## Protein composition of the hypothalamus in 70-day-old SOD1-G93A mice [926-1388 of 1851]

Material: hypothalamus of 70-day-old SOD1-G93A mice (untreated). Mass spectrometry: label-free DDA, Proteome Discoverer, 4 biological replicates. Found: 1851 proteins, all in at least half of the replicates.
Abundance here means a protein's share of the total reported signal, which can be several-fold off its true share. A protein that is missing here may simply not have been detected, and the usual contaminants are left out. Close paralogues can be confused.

Rank,Gene,Share (ppm),Seen in
926,Gnas,110,4/4
927,Rdh14,110,4/4
928,Aldh1a1,110,4/4
929,Sri,110,4/4
930,Acsbg1,110,4/4
931,Rab3b,110,4/4
932,Get3,110,4/4
933,Sar1b,110,4/4
934,Akr1b8,110,4/4
935,Gdap1,110,4/4
936,Fabp7,110,4/4
937,Diras2,110,4/4
938,Sv2b,110,4/4
939,Sdhc,110,4/4
940,Rab18,110,4/4
941,Ttr,110,3/4
942,Aldh9a1,110,4/4
943,Septin2,110,4/4
944,Nars1,110,4/4
945,Glrx5,110,4/4
946,Ndufc2,110,4/4
947,Psmd13,110,4/4
948,Elavl4,110,4/4
949,Lrp1,110,4/4
950,Sarnp,110,4/4
951,Naxe,110,4/4
952,Hibadh,100,4/4
953,Gaa,100,4/4
954,Mtch1,100,4/4
955,Acyp2,100,4/4
956,Erh,100,4/4
957,Tln2,100,4/4
958,Slc17a7,100,4/4
959,Tardbp,100,4/4
960,Snx12,100,4/4
961,Hpca,100,4/4
962,Rps19,100,4/4
963,Rpl13,100,4/4
964,Ppme1,100,4/4
965,Isyna1,100,4/4
966,Psmb3,100,4/4
967,Srm,100,4/4
968,Pfdn1,100,4/4
969,Ube2d3,100,4/4
970,Rab6a,100,4/4
971,Rps26,100,4/4
972,Rpl7a,100,4/4
973,Ndufa3,100,4/4
974,Ndufb6,100,4/4
975,Dctn3,100,4/4
976,Rps12,100,4/4
977,Pdia6,100,4/4
978,Pdcd5,100,4/4
979,Ipo7,100,4/4
980,Hook3,100,4/4
981,Yars1,100,4/4
982,Cdipt,100,4/4
983,Fahd2a,99,4/4
984,Syt2,99,4/4
985,Eloc,99,4/4
986,Rpl34,99,4/4
987,Tollip,99,4/4
988,Pfdn2,98,4/4
989,Epb41l2,98,4/4
990,Psmd5,98,4/4
991,Ubfd1,98,4/4
992,Hpcal4,98,4/4
993,Serpina3k,98,4/4
994,Dnaja1,98,4/4
995,Pa2g4,98,4/4
996,Scp2,97,4/4
997,Lmnb1,97,4/4
998,Plpbp,97,4/4
999,Rcn2,97,4/4
1000,Vps26b,96,4/4
1001,Rplp0,96,4/4
1002,Anxa7,96,4/4
1003,Usp14,96,4/4
1004,Ube2o,96,4/4
1005,Snap47,95,4/4
1006,Mapre1,95,4/4
1007,Rps16,95,4/4
1008,Dusp3,95,4/4
1009,Slc16a1,94,4/4
1010,Dync1i1,94,4/4
1011,Adss2,94,4/4
1012,Ermn,93,4/4
1013,Fus,93,4/4
1014,Gps1,93,4/4
1015,Sacm1l,92,4/4
1016,Nebl,92,4/4
1017,Nap1l4,92,4/4
1018,Gna11,92,4/4
1019,Pcyt2,92,4/4
1020,Erlin2,92,4/4
1021,Grb2,92,4/4
1022,Rps13,91,4/4
1023,Afg3l2,91,4/4
1024,Nrxn1,91,4/4
1025,Add3,91,4/4
1026,Vgf,91,4/4
1027,Dpp10,91,4/4
1028,Ugp2,90,4/4
1029,Hnrnpm,90,4/4
1030,Slc4a1,90,4/4
1031,Kcna2,89,4/4
1032,Acyp1,89,4/4
1033,Naca,89,4/4
1034,Prkaca,89,4/4
1035,Hint2,89,4/4
1036,Flot1,89,4/4
1037,Rpl27a,89,4/4
1038,Cops5,89,4/4
1039,Akap7,88,4/4
1040,Ap3m2,88,4/4
1041,Rab8b,88,4/4
1042,Oxr1,88,4/4
1043,Csnk2b,88,4/4
1044,Dmxl2,87,4/4
1045,Thnsl1,87,4/4
1046,Txndc17,87,4/4
1047,Timm8a1,87,4/4
1048,Pdcd6ip,87,4/4
1049,Caskin1,87,4/4
1050,Sgta,87,4/4
1051,Etfdh,87,4/4
1052,Slc7a5,87,4/4
1053,Xpo1,87,4/4
1054,Tmx3,87,4/4
1055,Slc25a25,86,4/4
1056,Klc2,86,4/4
1057,Snx1,86,4/4
1058,Mtnd5,86,4/4
1059,Cab39,86,4/4
1060,Gmps,85,4/4
1061,Kras,85,4/4
1062,Ruvbl2,85,4/4
1063,Txnrd1,85,4/4
1064,Pls3,85,4/4
1065,Rps28,85,4/4
1066,Rpl14,85,4/4
1067,Hnrnph2,85,4/4
1068,Capns1,84,4/4
1069,Sik3,84,4/4
1070,Septin9,84,4/4
1071,Psd3,84,4/4
1072,Ogt,84,4/4
1073,Septin4,84,4/4
1074,Rpl19,84,4/4
1075,Epn1,84,4/4
1076,Ddost,84,4/4
1077,Nono,83,4/4
1078,Eif2s1,83,4/4
1079,Rpl35,83,4/4
1080,Prpsap2,83,4/4
1081,Ppp1cc,83,4/4
1082,Strap,83,4/4
1083,Ppp1r9b,83,4/4
1084,Aldh1b1,83,4/4
1085,Ppp2ca,83,3/4
1086,Nap1l1,83,4/4
1087,Tsn,83,4/4
1088,Baiap3,83,4/4
1089,Gng7,83,4/4
1090,Gpx4,83,4/4
1091,Ganab,82,4/4
1092,Apmap,82,4/4
1093,Ctnna2,82,4/4
1094,Arl3,82,4/4
1095,Praf2,82,4/4
1096,Rps15a,82,4/4
1097,Dlg4,82,4/4
1098,Vcl,81,4/4
1099,Wasf1,81,4/4
1100,Sugt1,81,4/4
1101,Alcam,81,4/4
1102,Sgip1,81,4/4
1103,M6pr,81,4/4
1104,Aldh4a1,81,4/4
1105,Rpl4,81,4/4
1106,Rpl17,80,4/4
1107,Hsd17b12,80,4/4
1108,Ank1,80,4/4
1109,Lancl1,80,4/4
1110,Atxn10,80,4/4
1111,Csnk2a1,80,4/4
1112,H1-4,80,4/4
1113,Trim2,80,4/4
1114,Gmpr,80,4/4
1115,Pex5l,80,4/4
1116,Srsf7,80,4/4
1117,Cst3,80,4/4
1118,Rps4x,79,4/4
1119,Tmx2,79,4/4
1120,Gsn,79,4/4
1121,Comtd1,79,4/4
1122,Dync1li2,79,4/4
1123,Rap1gap,79,4/4
1124,Kgd4,79,4/4
1125,Hspa1a,79,4/4
1126,Psmc6,79,4/4
1127,Tsr2,78,4/4
1128,Dnpep,78,4/4
1129,Clptm1,78,4/4
1130,Cmas,78,4/4
1131,Naxd,78,4/4
1132,Pgls,78,4/4
1133,Prkcsh,78,4/4
1134,Rnh1,78,4/4
1135,Camk1d,78,4/4
1136,Fkbp2,77,4/4
1137,Psma2,77,4/4
1138,Rpl24,77,4/4
1139,Ftl1,77,4/4
1140,Cops2,77,4/4
1141,Clu,76,4/4
1142,Hnrnpul2,76,4/4
1143,Ube2k,76,4/4
1144,Khsrp,76,4/4
1145,Arpc5,76,4/4
1146,Pfdn6,75,4/4
1147,Q8C3W1,75,4/4
1148,Ddx1,75,4/4
1149,Rpn1,75,4/4
1150,Ampd2,75,4/4
1151,Mt3,75,4/4
1152,Kiaa0513,74,4/4
1153,Nap1l5,74,4/4
1154,Sh3bgrl,74,4/4
1155,Plxna1,74,4/4
1156,Rgs7,74,4/4
1157,Fam136a,74,4/4
1158,Hpx,74,4/4
1159,Snrpd2,74,4/4
1160,Hsbp1,73,4/4
1161,Ubqln1,73,4/4
1162,Eif2s3x,73,4/4
1163,Clpp,73,4/4
1164,Rap2b,73,4/4
1165,Dnajb2,72,4/4
1166,Ap3b2,72,4/4
1167,Nfs1,72,4/4
1168,Pde2a,72,4/4
1169,Nt5dc3,72,4/4
1170,Iqsec1,72,4/4
1171,Svip,72,4/4
1172,Uba3,72,4/4
1173,Pam,72,4/4
1174,Kif21a,71,4/4
1175,Clic4,71,4/4
1176,Paics,71,4/4
1177,Slc25a31,71,4/4
1178,Prxl2b,71,4/4
1179,Entpd2,71,4/4
1180,Pgm3,71,4/4
1181,Rogdi,71,4/4
1182,Pacsin2,71,4/4
1183,Galk1,71,4/4
1184,Rps5,70,4/4
1185,Aspa,70,4/4
1186,Pak3,70,4/4
1187,Dbnl,70,4/4
1188,Serpina1a,70,4/4
1189,Ctnnd2,70,4/4
1190,Me2,70,4/4
1191,Lrrc59,70,4/4
1192,Ap3d1,70,4/4
1193,Gnb5,70,4/4
1194,Msn,69,4/4
1195,Aqp4,69,4/4
1196,Epdr1,69,4/4
1197,Plcb1,69,4/4
1198,Erc2,69,4/4
1199,Pdcd6,69,4/4
1200,Gdap1l1,68,4/4
1201,Rhot1,68,4/4
1202,Rpl13a,68,4/4
1203,Kcnab2,68,4/4
1204,Tmx4,68,4/4
1205,Chp1,68,4/4
1206,Aco1,68,4/4
1207,Mat2a,67,4/4
1208,Stx7,67,4/4
1209,Rheb,67,4/4
1210,Rps7,67,4/4
1211,Cdh2,67,4/4
1212,Psmd11,66,4/4
1213,Thop1,66,4/4
1214,Ap1g1,66,4/4
1215,Vbp1,66,4/4
1216,Wasf3,66,4/4
1217,Fdps,66,4/4
1218,Akap12,66,4/4
1219,Macroh2a1,66,4/4
1220,Bcap31,66,4/4
1221,Rpl26,65,4/4
1222,Gna13,65,4/4
1223,Slc7a14,65,4/4
1224,Synj2bp,65,4/4
1225,Rab4b,65,4/4
1226,Brk1,65,4/4
1227,Ces1c,65,4/4
1228,Gprin1,65,4/4
1229,Lamp1,65,4/4
1230,Rplp1,65,4/4
1231,Flot2,65,4/4
1232,Cdh13,64,4/4
1233,Agk,64,4/4
1234,Nae1,64,4/4
1235,Purb,64,4/4
1236,Ddb1,64,4/4
1237,Hibch,64,4/4
1238,Vta1,64,4/4
1239,Cops6,64,4/4
1240,Marcksl1,64,4/4
1241,Gsr,64,4/4
1242,Rpl27,64,4/4
1243,Lin7a,64,4/4
1244,Cd82,64,4/4
1245,Gng3,63,4/4
1246,Bphl,63,4/4
1247,Nudt10,63,4/4
1248,Srsf3,63,4/4
1249,Rpl22,63,4/4
1250,Acot1,62,4/4
1251,Ppa2,62,4/4
1252,Itih3,62,4/4
1253,Mrrf,62,4/4
1254,Ptges2,62,4/4
1255,Tiprl,62,4/4
1256,Cops7a,61,4/4
1257,Pclo,61,4/4
1258,Alg2,61,4/4
1259,Actn4,60,4/4
1260,Prkce,60,4/4
1261,Eif4a1,60,4/4
1262,Blvra,60,4/4
1263,Usp9x,60,4/4
1264,Psmc4,60,4/4
1265,Rps27l,60,4/4
1266,Ap1m1,60,4/4
1267,Rpl10a,60,4/4
1268,Cyb5a,60,4/4
1269,S100b,60,4/4
1270,Adam23,59,4/4
1271,Tmem11,59,4/4
1272,Tpd52,59,4/4
1273,Tpm4,59,4/4
1274,Fubp1,59,4/4
1275,Gnl1,58,4/4
1276,Adss1,58,4/4
1277,Psmd8,58,4/4
1278,Opalin,58,4/4
1279,Arhgap44,58,4/4
1280,Crk,58,4/4
1281,Nmt1,58,4/4
1282,Pdcd10,58,4/4
1283,Trim28,58,4/4
1284,Grpel1,58,4/4
1285,Mrpl12,57,4/4
1286,Pcbd1,57,4/4
1287,Gstz1,57,4/4
1288,Ssr1,57,4/4
1289,Slc12a2,57,4/4
1290,Oxt,57,4/4
1291,Psmd4,57,4/4
1292,Bpgm,57,4/4
1293,Serpinb6,57,4/4
1294,Snx2,57,4/4
1295,Rab21,57,4/4
1296,Acadsb,57,4/4
1297,Acsf2,57,4/4
1298,Twf1,57,4/4
1299,Paip1,57,4/4
1300,Arfip2,56,4/4
1301,Slc25a13,56,4/4
1302,Rap2c,56,4/4
1303,Coro1b,56,4/4
1304,Mapk10,56,4/4
1305,Ilf2,56,4/4
1306,Itpa,56,4/4
1307,Pip5k1c,56,4/4
1308,Vars1,56,4/4
1309,Cryz,55,4/4
1310,Rps21,55,4/4
1311,Denr,55,4/4
1312,Rap1b,55,4/4
1313,Adissp,55,4/4
1314,Eif3d,55,4/4
1315,Uso1,55,4/4
1316,Agfg1,55,4/4
1317,Tpp2,55,4/4
1318,Gprc5b,54,4/4
1319,Sh3bgrl2,54,4/4
1320,Hspa2,54,4/4
1321,Fam98b,54,4/4
1322,Gsk3a,54,4/4
1323,Trap1,54,4/4
1324,Nova1,54,4/4
1325,Fam162a,54,4/4
1326,Hdgf,54,4/4
1327,Kpna3,53,4/4
1328,Uba2,53,4/4
1329,Bsn,53,4/4
1330,Pin1,53,4/4
1331,Isoc2a,53,4/4
1332,Hsdl1,53,4/4
1333,Farsb,53,4/4
1334,Camk4,53,4/4
1335,App,53,4/4
1336,Eif3j2,53,4/4
1337,Mlc1,53,4/4
1338,Hsd17b4,53,4/4
1339,Dync1i2,53,4/4
1340,Bag6,53,4/4
1341,Psmc5,53,4/4
1342,Picalm,52,4/4
1343,Cul2,52,4/4
1344,Klc1,52,4/4
1345,Eif3i,52,4/4
1346,G3bp2,52,4/4
1347,Gatd1,52,4/4
1348,Dnaja3,52,4/4
1349,Sgsm1,52,4/4
1350,Pnp,52,4/4
1351,Cul5,52,4/4
1352,H2bc21,52,4/4
1353,Rbmx,52,4/4
1354,Rab27b,52,4/4
1355,Psmc3,52,4/4
1356,Hint3,51,4/4
1357,Ptpn11,51,4/4
1358,Psmd1,51,4/4
1359,Rab3gap2,51,4/4
1360,Mpi,51,4/4
1361,Cul3,51,4/4
1362,Hnrnpa0,51,4/4
1363,Scamp3,51,4/4
1364,Ipo9,50,4/4
1365,Map2k4,50,4/4
1366,Pde1a,50,4/4
1367,Capn2,50,4/4
1368,Nckipsd,50,4/4
1369,Enpp6,49,4/4
1370,Acad9,49,4/4
1371,Akr1b7,49,4/4
1372,Gpx1,49,4/4
1373,Prkar1b,49,4/4
1374,Mpp2,49,4/4
1375,Pld3,49,4/4
1376,Psmd3,49,4/4
1377,Mtcl3,49,4/4
1378,Ppm1e,49,4/4
1379,Dazap1,49,4/4
1380,Penk,49,4/4
1381,Rtcb,49,4/4
1382,Pfdn5,49,4/4
1383,Mff,48,4/4
1384,Snrpd3,48,4/4
1385,Ank3,48,4/4
1386,Prmt1,48,4/4
1387,Ergic1,48,4/4
1388,Reep2,48,4/4